Danio rerio ece1 – Endothelin-converting enzyme 1

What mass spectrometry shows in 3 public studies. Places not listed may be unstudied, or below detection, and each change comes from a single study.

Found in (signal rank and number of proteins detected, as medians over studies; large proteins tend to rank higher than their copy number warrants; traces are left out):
- atrium [rank 2300 of 5300 (1 study)]
- ventricle [rank 2300 of 5000 (1 study)]
- PAC2 cells [rank 3200 of 6400 (1 study)]
- larval trunk [rank 4400 of 6800 (1 study)]